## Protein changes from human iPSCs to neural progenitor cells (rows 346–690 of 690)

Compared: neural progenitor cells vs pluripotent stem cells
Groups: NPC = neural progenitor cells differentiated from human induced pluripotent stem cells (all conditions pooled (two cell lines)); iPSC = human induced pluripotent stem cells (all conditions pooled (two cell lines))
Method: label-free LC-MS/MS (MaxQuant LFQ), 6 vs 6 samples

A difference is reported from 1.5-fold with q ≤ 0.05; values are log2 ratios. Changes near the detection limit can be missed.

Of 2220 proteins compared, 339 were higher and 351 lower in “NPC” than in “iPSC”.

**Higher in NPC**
Symbol,Protein id,Protein name,Log2 ratio
CYRIB,Q9NUQ9,CYFIP-related Rac1 interactor B,+1.4
KIF5C,O60282,Kinesin heavy chain isoform 5C,+1.4
CPSF7,Q8N684,Cleavage and polyadenylation specificity factor subunit 7,+1.4
RNH1,P13489,Ribonuclease inhibitor,+1.3
ARL3,P36405,ADP-ribosylation factor-like protein 3,+1.3
SH3BGRL3,Q9H299,SH3 domain-binding glutamic acid-rich-like protein 3,+1.3
TUBB2B,Q9BVA1,Tubulin beta-2B chain,+1.3
IRF2BPL,Q9H1B7,Probable E3 ubiquitin-protein ligase IRF2BPL,+1.3
PPP1R7,Q15435,Protein phosphatase 1 regulatory subunit 7,+1.3
VAPA,Q9P0L0,Vesicle-associated membrane protein-associated protein A,+1.3
PPM1E,Q8WY54,Protein phosphatase 1E,+1.3
DDX23,Q9BUQ8,Probable ATP-dependent RNA helicase DDX23,+1.3
DBNL,Q9UJU6,Drebrin-like protein,+1.3
RTN4,Q9NQC3,Reticulon-4,+1.3
ZNF428,Q96B54,Zinc finger protein 428,+1.3
SPC24,Q8NBT2,Kinetochore protein Spc24,+1.3
SNX3,O60493,Sorting nexin-3,+1.3
PRDX2,P32119,Peroxiredoxin-2,+1.3
CPNE3,O75131,Copine-3,+1.3
MAPK1,P28482,Mitogen-activated protein kinase 1,+1.3
PARVA,Q9NVD7,Alpha-parvin,+1.3
GSTO1,P78417,Glutathione S-transferase omega-1,+1.3
PAFAH1B3,Q15102,Platelet-activating factor acetylhydrolase IB subunit alpha1,+1.3
HSPA13,P48723,Heat shock 70 kDa protein 13,+1.3
FKBP2,P26885,Peptidyl-prolyl cis-trans isomerase FKBP2,+1.3
LMNB1,P20700,Lamin-B1,+1.3
MYL12A/MYL12B,P19105,Myosin regulatory light chain 12A,+1.2
ESD,P10768,S-formylglutathione hydrolase,+1.2
VPS29,Q9UBQ0,Vacuolar protein sorting-associated protein 29,+1.2
HMGB2,P26583,High mobility group protein B2,+1.2
RAB8B,Q92930,Ras-related protein Rab-8B,+1.2
DR1,Q01658,Protein Dr1,+1.2
RNF20,Q5VTR2,E3 ubiquitin-protein ligase BRE1A,+1.2
LAMTOR1,Q6IAA8,Ragulator complex protein LAMTOR1,+1.2
ALDH6A1,Q02252,"Methylmalonate-semialdehyde/malonate-semialdehyde dehydrogenase [acylating], mitochondrial",+1.2
H2AC14/H2AC12/H2AJ/…,Q99878,Histone H2A type 1-J,+1.2
HDGF,P51858,Hepatoma-derived growth factor,+1.2
CRKL,P46109,Crk-like protein,+1.2
STMN1,P16949,Stathmin,+1.2
SUCLG2,Q96I99,"Succinate--CoA ligase [GDP-forming] subunit beta, mitochondrial",+1.2
PRKRA,O75569,Interferon-inducible double-stranded RNA-dependent protein kinase activator A,+1.2
MYDGF,Q969H8,Myeloid-derived growth factor,+1.2
CETN2/CETN1,P41208,Centrin-2,+1.2
TERF2IP,Q9NYB0,Telomeric repeat-binding factor 2-interacting protein 1,+1.2
SARNP,P82979,SAP domain-containing ribonucleoprotein,+1.2
NUMA1,Q14980,Nuclear mitotic apparatus protein 1,+1.2
PRKAR2A,P13861,cAMP-dependent protein kinase type II-alpha regulatory subunit,+1.2
ANP32B,Q92688,Acidic leucine-rich nuclear phosphoprotein 32 family member B,+1.1
LAMP2,P13473,Lysosome-associated membrane glycoprotein 2,+1.1
MAPRE3,Q9UPY8,Microtubule-associated protein RP/EB family member 3,+1.1
CKAP4,Q07065,Cytoskeleton-associated protein 4,+1.1
H1-2,P16403,Histone H1.2,+1.1
H3C1/H3-4,P68431,Histone H3.1,+1.1
VPS45,Q9NRW7,Vacuolar protein sorting-associated protein 45,+1.1
GSS,P48637,Glutathione synthetase,+1.1
ATP6V1F,Q16864,V-type proton ATPase subunit F,+1.1
TBCB,Q99426,Tubulin-folding cofactor B,+1.1
BLVRA,P53004,Biliverdin reductase A,+1.1
DECR1,Q16698,"2,4-dienoyl-CoA reductase [(3E)-enoyl-CoA-producing], mitochondrial",+1.1
H3-7,Q5TEC6,Histone H3-7,+1.1
CALU,O43852,Calumenin,+1.1
ARPC5,O15511,Actin-related protein 2/3 complex subunit 5,+1.1
PPA1,Q15181,Inorganic pyrophosphatase,+1.1
MAP4,P27816,Microtubule-associated protein 4,+1.1
HADHA,P40939,"Trifunctional enzyme subunit alpha, mitochondrial",+1.1
PTK7,Q13308,Inactive tyrosine-protein kinase 7,+1.1
H2AC6/H2AC25/H2AC4,Q93077,Histone H2A type 1-C,+1.1
TUBB6,Q9BUF5,Tubulin beta-6 chain,+1.1
DYNLT1,P63172,Dynein light chain Tctex-type 1,+1.1
GNB2,P62879,Guanine nucleotide-binding protein G(I)/G(S)/G(T) subunit beta-2,+1.1
ELAVL1,Q15717,ELAV-like protein 1,+1.1
FMR1,Q06787,Fragile X messenger ribonucleoprotein 1,+1.0
PAFAH1B2,P68402,Platelet-activating factor acetylhydrolase IB subunit alpha2,+1.0
LMF2,Q9BU23,Lipase maturation factor 2,+1.0
CFL1,P23528,Cofilin-1,+1.0
MSN,P26038,Moesin,+1.0
DEK,P35659,Protein DEK,+1.0
SEPTIN2,Q15019,Septin-2,+1.0
NIPSNAP2,O75323,Protein NipSnap homolog 2,+1.0
HSD17B10,Q99714,3-hydroxyacyl-CoA dehydrogenase type-2,+1.0
GAK,O14976,Cyclin-G-associated kinase,+1.0
ETFA,P13804,"Electron transfer flavoprotein subunit alpha, mitochondrial",+1.0
HSDL2,Q6YN16,Hydroxysteroid dehydrogenase-like protein 2,+1.0
GLUD1/GLUD2,P00367,"Glutamate dehydrogenase 1, mitochondrial",+1.0
GNB1,P62873,Guanine nucleotide-binding protein G(I)/G(S)/G(T) subunit beta-1,+1.0
PALM2AKAP2,Q9Y2D5,PALM2-AKAP2 fusion protein,+1.0
GAA,P10253,Lysosomal alpha-glucosidase,+1.0
ENO2,P09104,Gamma-enolase,+1.0
ARHGDIA,P52565,Rho GDP-dissociation inhibitor 1,+1.0
ACADM,P11310,"Medium-chain specific acyl-CoA dehydrogenase, mitochondrial",+1.0
AKAP12,Q02952,A-kinase anchor protein 12,+0.9
HMGCS1,Q01581,"Hydroxymethylglutaryl-CoA synthase, cytoplasmic",+0.9
GTF2F1,P35269,General transcription factor IIF subunit 1,+0.9
CDV3,Q9UKY7,Protein CDV3 homolog,+0.9
LMNB2,Q03252,Lamin-B2,+0.9
GLOD4,Q9HC38,Glyoxalase domain-containing protein 4,+0.9
CCDC50,Q8IVM0,Coiled-coil domain-containing protein 50,+0.9
TSG101,Q99816,Tumor susceptibility gene 101 protein,+0.9
H2BC21/H2BC3/H2BC17/…,Q16778,Histone H2B type 2-E,+0.9
EPS15L1,Q9UBC2,Epidermal growth factor receptor substrate 15-like 1,+0.9
PLXNA1,Q9UIW2,Plexin-A1,+0.9
CHD1,O14646,Chromodomain-helicase-DNA-binding protein 1,+0.9
SH3GL1,Q99961,Endophilin-A2,+0.9
EIF1B,O60739,Eukaryotic translation initiation factor 1b,+0.9
UBXN1,Q04323,UBX domain-containing protein 1,+0.9
TMPO,P42167,"Lamina-associated polypeptide 2, isoforms beta/gamma",+0.9
HYOU1,Q9Y4L1,Hypoxia up-regulated protein 1,+0.9
PSAP,P07602,Prosaposin,+0.9
CHMP4B,Q9H444,Charged multivesicular body protein 4b,+0.9
HNRNPH2,P55795,Heterogeneous nuclear ribonucleoprotein H2,+0.9
GRB2,P62993,Growth factor receptor-bound protein 2,+0.9
PRKAR1A,P10644,cAMP-dependent protein kinase type I-alpha regulatory subunit,+0.9
DYNC1LI1,Q9Y6G9,Cytoplasmic dynein 1 light intermediate chain 1,+0.9
PGLS,O95336,6-phosphogluconolactonase,+0.8
SRSF9,Q13242,Serine/arginine-rich splicing factor 9,+0.8
SSBP2/SSBP3,P81877,Single-stranded DNA-binding protein 2,+0.8
PSME1,Q06323,Proteasome activator complex subunit 1,+0.8
TPI1,P60174,Triosephosphate isomerase,+0.8
DNAJC9,Q8WXX5,DnaJ homolog subfamily C member 9,+0.8
SEPTIN7,Q16181,Septin-7,+0.8
FIS1,Q9Y3D6,Mitochondrial fission 1 protein,+0.8
SALL2,Q9Y467,Sal-like protein 2,+0.8
ACTR1A,P61163,Alpha-centractin,+0.8
DYNC1I2,Q13409,Cytoplasmic dynein 1 intermediate chain 2,+0.8
GDI1,P31150,Rab GDP dissociation inhibitor alpha,+0.8
UBE2L3,P68036,Ubiquitin-conjugating enzyme E2 L3,+0.8
CBX1,P83916,Chromobox protein homolog 1,+0.8
CBX5,P45973,Chromobox protein homolog 5,+0.8
U2AF2,P26368,Splicing factor U2AF 65 kDa subunit,+0.8
MATR3,P43243,Matrin-3,+0.8
FMC1/LUC7L2,Q96HJ9,Protein FMC1 homolog,+0.8
CALM2,E7EMB3,Calmodulin,+0.8
DYNLRB1/DYNLRB2,Q9NP97,Dynein light chain roadblock-type 1,+0.8
CDC5L,Q99459,Cell division cycle 5-like protein,+0.8
ZYX,Q15942,Zyxin,+0.7
MYL6,P60660,Myosin light polypeptide 6,+0.7
LAMP1,P11279,Lysosome-associated membrane glycoprotein 1,+0.7
FDXR,P22570,"NADPH:adrenodoxin oxidoreductase, mitochondrial",+0.7
MESD,Q14696,LRP chaperone MESD,+0.7
ATP6V1E1,P36543,V-type proton ATPase subunit E 1,+0.7
USP5,P45974,Ubiquitin carboxyl-terminal hydrolase 5,+0.7
UBQLN1,Q9UMX0,Ubiquilin-1,+0.7
PNN,Q9H307,Pinin,+0.7
HNRNPH3,P31942,Heterogeneous nuclear ribonucleoprotein H3,+0.7
SNX4,O95219,Sorting nexin-4,+0.7
NCOA5,Q9HCD5,Nuclear receptor coactivator 5,+0.7
SGTA,O43765,Small glutamine-rich tetratricopeptide repeat-containing protein alpha,+0.7
HNRNPR,O43390,Heterogeneous nuclear ribonucleoprotein R,+0.7
PARK7,Q99497,Parkinson disease protein 7,+0.7
PDE6D,O43924,"Retinal rod rhodopsin-sensitive cGMP 3',5'-cyclic phosphodiesterase subunit delta",+0.7
DBN1,Q16643,Drebrin,+0.7
HMGB1/HMGB1P1,P09429,High mobility group protein B1,+0.7
PRDX5,P30044,"Peroxiredoxin-5, mitochondrial",+0.7
ACADVL,P49748,"Very long-chain specific acyl-CoA dehydrogenase, mitochondrial",+0.7
PIN1,Q13526,Peptidyl-prolyl cis-trans isomerase NIMA-interacting 1,+0.7
ARFGAP2,Q8N6H7,ADP-ribosylation factor GTPase-activating protein 2,+0.6
SPTAN1,Q13813,"Spectrin alpha chain, non-erythrocytic 1",+0.6
TXNRD1,Q16881,"Thioredoxin reductase 1, cytoplasmic",+0.6
RANBP1,P43487,Ran-specific GTPase-activating protein,+0.6
PKM,P14618,Pyruvate kinase PKM,+0.6
SNX6,Q9UNH7,Sorting nexin-6,+0.6
ATP6V1B2,P21281,"V-type proton ATPase subunit B, brain isoform",+0.6
TUBB4B,P68371,Tubulin beta-4B chain,+0.6
RPS27A,P62979,Ubiquitin-ribosomal protein eS31 fusion protein,+0.6
CRYZ,Q08257,Quinone oxidoreductase,+0.6
ANXA5,P08758,Annexin A5,+0.6
SUMO2,P61956,Small ubiquitin-related modifier 2,+0.6
PDIA6,Q15084,Protein disulfide-isomerase A6,+0.6
ENOPH1,Q9UHY7,Enolase-phosphatase E1,+0.6

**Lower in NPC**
Gene,Accession,Protein,Log2 ratio
PAWR,Q96IZ0,PRKC apoptosis WT1 regulator protein,-1.3
CPSF3,Q9UKF6,Cleavage and polyadenylation specificity factor subunit 3,-1.3
NOL6,Q9H6R4,Nucleolar protein 6,-1.3
TNPO3,Q9Y5L0,Transportin-3,-1.3
NIFK,Q9BYG3,MKI67 FHA domain-interacting nucleolar phosphoprotein,-1.3
RBPMS,Q93062,RNA-binding protein with multiple splicing,-1.3
GLA,P06280,Alpha-galactosidase A,-1.3
ACO1,P21399,Cytoplasmic aconitate hydratase,-1.3
DCTPP1,Q9H773,dCTP pyrophosphatase 1,-1.3
TMX1,Q9H3N1,Thioredoxin-related transmembrane protein 1,-1.2
CTSD,P07339,Cathepsin D,-1.2
ANXA11,P50995,Annexin A11,-1.2
PPP1CC,P36873,Serine/threonine-protein phosphatase PP1-gamma catalytic subunit,-1.2
FADS2,O95864,Acyl-CoA 6-desaturase,-1.2
NOP56,O00567,Nucleolar protein 56,-1.2
RPS9,P46781,Small ribosomal subunit protein uS4,-1.2
PSMD5,Q16401,26S proteasome non-ATPase regulatory subunit 5,-1.2
MCM2,P49736,DNA replication licensing factor MCM2,-1.2
TBRG4,Q969Z0,FAST kinase domain-containing protein 4,-1.2
TTLL12,Q14166,Tubulin--tyrosine ligase-like protein 12,-1.2
RPS5,P46782,Small ribosomal subunit protein uS7,-1.2
CYC1,P08574,"Cytochrome c1, heme protein, mitochondrial",-1.2
PDCD6IP,Q8WUM4,Programmed cell death 6-interacting protein,-1.2
NARS1,O43776,"Asparagine--tRNA ligase, cytoplasmic",-1.2
MCM7,P33993,DNA replication licensing factor MCM7,-1.2
POLR2H,P52434,"DNA-directed RNA polymerases I, II, and III subunit RPABC3",-1.2
PNP,P00491,Purine nucleoside phosphorylase,-1.1
ALDH4A1,P30038,"Delta-1-pyrroline-5-carboxylate dehydrogenase, mitochondrial",-1.1
NOP58,Q9Y2X3,Nucleolar protein 58,-1.1
EEF1E1,O43324,Eukaryotic translation elongation factor 1 epsilon-1,-1.1
RPL22L1,Q6P5R6,Ribosomal protein eL22-like,-1.1
RPL18A,Q02543,Large ribosomal subunit protein eL20,-1.1
RPL31,P62899,Large ribosomal subunit protein eL31,-1.1
SEC11A,P67812,Signal peptidase complex catalytic subunit SEC11A,-1.1
RPL14,P50914,Large ribosomal subunit protein eL14,-1.1
RPS29,P62273,Small ribosomal subunit protein uS14,-1.1
RPS15A,P62244,Small ribosomal subunit protein uS8,-1.1
EIF3C/EIF3CL,Q99613,Eukaryotic translation initiation factor 3 subunit C,-1.1
TNPO1,Q92973,Transportin-1,-1.1
FKBP4,Q02790,Peptidyl-prolyl cis-trans isomerase FKBP4,-1.1
RPL34,P49207,Large ribosomal subunit protein eL34,-1.1
TALDO1,P37837,Transaldolase,-1.1
BOP1,Q14137,Ribosome biogenesis protein BOP1,-1.1
QARS1,P47897,Glutamine--tRNA ligase,-1.1
IMPDH2,P12268,Inosine-5'-monophosphate dehydrogenase 2,-1.1
ARFGEF1/ARFGEF2,Q9Y6D6,Brefeldin A-inhibited guanine nucleotide-exchange protein 1,-1.1
WDHD1,O75717,WD repeat and HMG-box DNA-binding protein 1,-1.1
ARHGAP1,Q07960,Rho GTPase-activating protein 1,-1.1
EPHX1,P07099,Epoxide hydrolase 1,-1.1
SND1,Q7KZF4,Staphylococcal nuclease domain-containing protein 1,-1.1
TRAP1,Q12931,"Heat shock protein 75 kDa, mitochondrial",-1.0
EPRS1,P07814,Bifunctional glutamate/proline--tRNA ligase,-1.0
MTHFD1L,Q6UB35,"Monofunctional C1-tetrahydrofolate synthase, mitochondrial",-1.0
XPO1,O14980,Exportin-1,-1.0
UCHL3,P15374,Ubiquitin carboxyl-terminal hydrolase isozyme L3,-1.0
GPI,P06744,Glucose-6-phosphate isomerase,-1.0
LIN7C,Q9NUP9,Protein lin-7 homolog C,-1.0
CSE1L,P55060,Exportin-2,-1.0
RACK1,P63244,Small ribosomal subunit protein RACK1,-1.0
EIF3E,P60228,Eukaryotic translation initiation factor 3 subunit E,-1.0
IQGAP1,P46940,Ras GTPase-activating-like protein IQGAP1,-1.0
RFC2,P35250,Replication factor C subunit 2,-1.0
EIF3K,Q9UBQ5,Eukaryotic translation initiation factor 3 subunit K,-1.0
HSD17B4,P51659,Peroxisomal multifunctional enzyme type 2,-1.0
PGRMC1,O00264,Membrane-associated progesterone receptor component 1,-1.0
HSP90AB1,P08238,Heat shock protein HSP 90-beta,-1.0
CSTF3,Q12996,Cleavage stimulation factor subunit 3,-1.0
XRN2,Q9H0D6,5'-3' exoribonuclease 2,-1.0
RPL15,P61313,Large ribosomal subunit protein eL15,-1.0
CYB5A,P00167,Cytochrome b5,-1.0
RPS3,P23396,Small ribosomal subunit protein uS3,-1.0
CDK1,P06493,Cyclin-dependent kinase 1,-1.0
TKT,P29401,Transketolase,-1.0
THUMPD1,Q9NXG2,THUMP domain-containing protein 1,-1.0
GPN1,Q9HCN4,GPN-loop GTPase 1,-0.9
RPL7L1,Q6DKI1,Ribosomal protein uL30-like,-0.9
INF2,Q27J81,Inverted formin-2,-0.9
RPL10,P27635,Large ribosomal subunit protein uL16,-0.9
WDR18,Q9BV38,WD repeat-containing protein 18,-0.9
SHMT2,P34897,"Serine hydroxymethyltransferase, mitochondrial",-0.9
DDX27,Q96GQ7,Probable ATP-dependent RNA helicase DDX27,-0.9
RRS1,Q15050,Ribosome biogenesis regulatory protein homolog,-0.9
EIF4E,P06730,Eukaryotic translation initiation factor 4E,-0.9
CARM1,Q86X55,Histone-arginine methyltransferase CARM1,-0.9
HSD17B12,Q53GQ0,Very-long-chain 3-oxoacyl-CoA reductase,-0.9
SLC25A5,P05141,ADP/ATP translocase 2,-0.9
COX4I1,P13073,"Cytochrome c oxidase subunit 4 isoform 1, mitochondrial",-0.9
RPL7,P18124,Large ribosomal subunit protein uL30,-0.9
RPS27/RPS27L,P42677,Small ribosomal subunit protein eS27,-0.9
TRMT10C,Q7L0Y3,tRNA methyltransferase 10 homolog C,-0.9
OCIAD1,Q9NX40,OCIA domain-containing protein 1,-0.9
GRPEL1,Q9HAV7,"GrpE protein homolog 1, mitochondrial",-0.9
RPL36A,P83881,Large ribosomal subunit protein eL42,-0.9
PAICS,P22234,Bifunctional phosphoribosylaminoimidazole carboxylase/phosphoribosylaminoimidazole succinocarboxamide synthetase,-0.9
RPS3A,P61247,Small ribosomal subunit protein eS1,-0.9
RPS10,F6U211,Small ribosomal subunit protein eS10,-0.9
EIF2S3/EIF2S3B,P41091,Eukaryotic translation initiation factor 2 subunit 3,-0.9
C1QBP,Q07021,"Complement component 1 Q subcomponent-binding protein, mitochondrial",-0.9
PSMD6,Q15008,26S proteasome non-ATPase regulatory subunit 6,-0.9
NASP,P49321,Nuclear autoantigenic sperm protein,-0.9
RPL10A,P62906,Large ribosomal subunit protein uL1,-0.9
ACTN1,P12814,Alpha-actinin-1,-0.9
RPL36,Q9Y3U8,Large ribosomal subunit protein eL36,-0.9
TSR1,Q2NL82,Pre-rRNA-processing protein TSR1 homolog,-0.9
RPL5,P46777,Large ribosomal subunit protein uL18,-0.9
MTA3,Q9BTC8,Metastasis-associated protein MTA3,-0.9
EEF2,P13639,Elongation factor 2,-0.9
EIF3B,P55884,Eukaryotic translation initiation factor 3 subunit B,-0.9
RPL13,P26373,Large ribosomal subunit protein eL13,-0.9
RPL13A,P40429,Large ribosomal subunit protein uL13,-0.9
POR,P16435,NADPH--cytochrome P450 reductase,-0.9
CTBP2,P56545,C-terminal-binding protein 2,-0.9
ACLY,P53396,ATP-citrate synthase,-0.8
ATXN10,Q9UBB4,Ataxin-10,-0.8
EIF3M,Q7L2H7,Eukaryotic translation initiation factor 3 subunit M,-0.8
RRP9,O43818,U3 small nucleolar RNA-interacting protein 2,-0.8
LMAN1,P49257,Protein ERGIC-53,-0.8
PEPD,P12955,Xaa-Pro dipeptidase,-0.8
SMU1,Q2TAY7,WD40 repeat-containing protein SMU1,-0.8
RPS18,P62269,Small ribosomal subunit protein uS13,-0.8
PRDX3,P30048,"Thioredoxin-dependent peroxide reductase, mitochondrial",-0.8
OGA,O60502,Protein O-GlcNAcase,-0.8
ANXA7,P20073,Annexin A7,-0.8
HSPA9,P38646,"Stress-70 protein, mitochondrial",-0.8
RPL11,P62913,Large ribosomal subunit protein uL5,-0.8
RPS4X,P62701,"Small ribosomal subunit protein eS4, X isoform",-0.8
YARS1,P54577,"Tyrosine--tRNA ligase, cytoplasmic",-0.8
SF3B1,O75533,Splicing factor 3B subunit 1,-0.8
EIF3A,Q14152,Eukaryotic translation initiation factor 3 subunit A,-0.8
GART,P22102,Trifunctional purine biosynthetic protein adenosine-3,-0.8
PSMD13,Q9UNM6,26S proteasome non-ATPase regulatory subunit 13,-0.8
RPS26/RPS26P11,P62854,Small ribosomal subunit protein eS26,-0.8
PWP1,Q13610,Periodic tryptophan protein 1 homolog,-0.8
CPSF2,Q9P2I0,Cleavage and polyadenylation specificity factor subunit 2,-0.8
CDC37,Q16543,Hsp90 co-chaperone Cdc37,-0.8
LDHB,P07195,L-lactate dehydrogenase B chain,-0.8
RPL3,P39023,Large ribosomal subunit protein uL3,-0.8
DDX20,Q9UHI6,Probable ATP-dependent RNA helicase DDX20,-0.8
WDR1,O75083,WD repeat-containing protein 1,-0.8
MTAP,Q13126,S-methyl-5'-thioadenosine phosphorylase,-0.8
RPLP0,P05388,Large ribosomal subunit protein uL10,-0.8
EIF2S1,P05198,Eukaryotic translation initiation factor 2 subunit 1,-0.8
EIF5B,O60841,Eukaryotic translation initiation factor 5B,-0.7
CCT8,P50990,T-complex protein 1 subunit theta,-0.7
RPLP1,P05386,Large ribosomal subunit protein P1,-0.7
SERBP1,Q8NC51,SERPINE1 mRNA-binding protein 1,-0.7
VARS1,P26640,Valine--tRNA ligase,-0.7
RPL23,P62829,Large ribosomal subunit protein uL14,-0.7
RPS11,P62280,Small ribosomal subunit protein uS17,-0.7
DDX47,Q9H0S4,Probable ATP-dependent RNA helicase DDX47,-0.7
RPL12,P30050,Large ribosomal subunit protein uL11,-0.7
SUPT16H,Q9Y5B9,FACT complex subunit SPT16,-0.7
PRPF40A,O75400,Pre-mRNA-processing factor 40 homolog A,-0.7
ITGA6,P23229,Integrin alpha-6,-0.7
GOT1,P17174,"Aspartate aminotransferase, cytoplasmic",-0.7
AHCY,P23526,Adenosylhomocysteinase,-0.7
TRIM33,Q9UPN9,E3 ubiquitin-protein ligase TRIM33,-0.7
AP3B1,O00203,AP-3 complex subunit beta-1,-0.7
EIF4B,P23588,Eukaryotic translation initiation factor 4B,-0.7
PSME3,P61289,Proteasome activator complex subunit 3,-0.7
OGFOD1,Q8N543,Prolyl 3-hydroxylase OGFOD1,-0.7
RPS8,P62241,Small ribosomal subunit protein eS8,-0.7
SNRPF,P62306,Small nuclear ribonucleoprotein F,-0.7
PPM1G,O15355,Protein phosphatase 1G,-0.7
NAPA,P54920,Alpha-soluble NSF attachment protein,-0.7
UQCRC1,P31930,"Cytochrome b-c1 complex subunit 1, mitochondrial",-0.7
PTRH2,Q9Y3E5,"Peptidyl-tRNA hydrolase 2, mitochondrial",-0.7
NPM1,P06748,Nucleophosmin,-0.7
BOLA2,Q9H3K6,BolA-like protein 2,-0.7
RPS6,P62753,Small ribosomal subunit protein eS6,-0.7
ALDH7A1,P49419,Alpha-aminoadipic semialdehyde dehydrogenase,-0.6
RPL27A,P46776,Large ribosomal subunit protein uL15,-0.6
PPT1,P50897,Palmitoyl-protein thioesterase 1,-0.6
FBL,P22087,rRNA 2'-O-methyltransferase fibrillarin,-0.6
PPP1CA,P62136,Serine/threonine-protein phosphatase PP1-alpha catalytic subunit,-0.6
TOMM70,O94826,Mitochondrial import receptor subunit TOM70,-0.6